Adrenosterone

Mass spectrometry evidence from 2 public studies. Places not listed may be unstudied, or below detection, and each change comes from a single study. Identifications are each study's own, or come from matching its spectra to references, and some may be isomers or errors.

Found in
- esophagus (Homo sapiens)  1 study

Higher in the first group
- esophageal mucosa tissue from people with or without esophageal squamous cell carcinoma; early stage ESCC tumour vs normal tissue: 1.6x (n=16)

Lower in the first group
- human feces; colorectal cancer vs healthy controls: 5.2x (n=30)